# Arabidopsis thaliana At1g21480 Exostosin family protein

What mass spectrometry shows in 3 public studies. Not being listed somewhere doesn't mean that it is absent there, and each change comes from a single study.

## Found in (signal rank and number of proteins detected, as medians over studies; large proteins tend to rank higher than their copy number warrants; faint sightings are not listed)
- whole plant [no. 5100 of 10000 (1 study)]

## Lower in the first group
- imbibed (48 h) vs after-ripened seeds, monosomal fraction — seeds of Arabidopsis thaliana accession Col-0 — 3.6x (n=3)
- imbibed (48 h) vs after-ripened seeds, monosomal fraction — seeds of Arabidopsis thaliana accession Cvi-0 — 4.7x (n=3)
- nitrogen starvation vs control with nitrogen — Arabidopsis thaliana Col-0 plants — 5.6x (n=4)
- nitrogen starvation vs control with nitrogen, in atg5 knockout — Arabidopsis thaliana plants — 11x (n=4)
- nitrogen starvation vs control with nitrogen, in atg7 knockout — Arabidopsis thaliana plants — 5.6x (n=4)
- nitrogen starvation vs control with nitrogen, in atg8 nine-gene mutant — Arabidopsis thaliana plants — 8x (n=4)